# mscK (Mechanosensitive channel MscK), Escherichia coli

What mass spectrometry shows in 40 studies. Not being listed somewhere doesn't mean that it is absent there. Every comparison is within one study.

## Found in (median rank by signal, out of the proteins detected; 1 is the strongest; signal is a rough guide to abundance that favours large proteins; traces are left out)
- cultured cells | #980 of 2100 (30 studies, middle half 700 to 1100)
- cultured cells (Escherichia coli with Escherichia virus T7) | #1300 of 2700 (1 study)
- biofilm | #1500 of 2400 (1 study)

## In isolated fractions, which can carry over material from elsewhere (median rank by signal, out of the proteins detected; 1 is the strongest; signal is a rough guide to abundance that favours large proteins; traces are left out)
- cultured cells, membrane vesicles, gradient fraction 4 | #32 of 2000 (1 study)
- cultured cells, membrane vesicles, gradient fraction 5 | #34 of 2000 (1 study)
- cultured cells, membrane vesicles, gradient fraction 6 | #44 of 2000 (1 study)
- cultured cells, membrane vesicles, gradient fraction 3 | #40 of 1600 (1 study)
- cultured cells, membrane vesicles, gradient fraction 7 | #76 of 2000 (1 study)
- cultured cells, membrane vesicles, gradient fraction 2 | #49 of 760 (1 study)
- cultured cells, membrane vesicles, gradient fraction 11 | #120 of 1900 (1 study)
- cultured cells, protein aggregates | #170 of 2400 (1 study)
- cultured cells, membrane vesicles, gradient fraction 8 | #180 of 2000 (1 study)
- cultured cells, membranes | #170 of 1600 (2 studies, 66 to 280)

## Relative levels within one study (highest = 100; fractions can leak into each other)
- fractions of cultured cells: membrane vesicles, gradient fraction 4 100, membrane vesicles, gradient fraction 3 88, membrane vesicles, gradient fraction 5 80, membrane vesicles, gradient fraction 6 62, down to membrane vesicles 26
- fractions of cultured cells: Tris/SDS-soluble fraction 100, Tris/Triton X-100-soluble fraction 36

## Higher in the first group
- Escherichia coli K-12 cells growing in LB; 45 min outgrowth vs stationary phase (0 min): 4.2x (n=2)
- Escherichia coli K-12 cells growing in LB; 90 min outgrowth vs stationary phase (0 min): 7.2x (n=2)
- OOPS interphase (protein-RNA adducts) from UV-cross-linked Escherichia coli K-12 DH5α cells grown in M9LB medium; early stationary phase vs exponential phase: 1.6x (n=3)
- Escherichia coli K-12 MG1655 cells grown in Gutnick minimal medium and nitrogen-starved for 24 h; hfq deletion vs wild type: 1.3x (n=3)
- cultured Escherichia coli K-12 MG1655 cells grown in LB broth; lyophilized vs flash-frozen cell pellets before bead-beating: 6.7x (n=5)

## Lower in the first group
- soluble fraction of E. coli delta metC cells grown in minimal medium to stationary phase; Resc4 expression vs natural metC expression: 1.7x (n=3)

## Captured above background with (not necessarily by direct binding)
- avidin pull-downs from Escherichia coli K12 cells; XP probe pull-down vs DMSO without probe: 2.1x (n=4)

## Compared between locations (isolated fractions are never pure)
- Escherichia coli K-12 MG1655 cells grown in LB to early stationary phase; Tris/Triton X-100-soluble fraction vs Tris-soluble fraction: quantified only in Triton-soluble (n=3)
- Escherichia coli K-12 MG1655 cells grown in LB to early stationary phase; Tris/SDS-soluble fraction vs Tris-soluble fraction: quantified only in SDS-soluble (n=3)